== LOC100789402 (caffeate O-methyltransferase) in Glycine max ==

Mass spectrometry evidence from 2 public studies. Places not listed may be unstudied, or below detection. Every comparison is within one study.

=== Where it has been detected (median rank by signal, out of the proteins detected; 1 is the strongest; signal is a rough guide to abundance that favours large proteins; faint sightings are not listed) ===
leaf [rank 1100 of 7200 (1 study)]
root [rank 3500 of 5500 (1 study)]

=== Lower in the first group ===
roots including hypocotyl of 4-day-old soybean seedlings, flooding-tolerant mutant line; flooding (2 days) vs non-flooded, in mutant line: 1.5x (n=3)